== UV excision repair protein RAD23 (rad23ab) in Danio rerio [Q1L8N2] ==

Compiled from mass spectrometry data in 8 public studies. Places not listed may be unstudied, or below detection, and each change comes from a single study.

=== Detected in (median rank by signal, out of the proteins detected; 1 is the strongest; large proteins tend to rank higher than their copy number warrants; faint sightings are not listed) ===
PAC2 cells — no. 600 of 6400 (1 study)
endothelial cells — no. 590 of 2000 (1 study)
ventricle — no. 1200 of 5000 (1 study)
atrium — no. 1300 of 5300 (1 study)
heart — no. 650 of 1200 (1 study)
larval trunk — no. 1500 of 5700 (1 study)
larva — no. 1600 of 6000 (1 study)
liver — no. 2100 of 5200 (1 study)
embryo — no. 4100 of 7700 (1 study)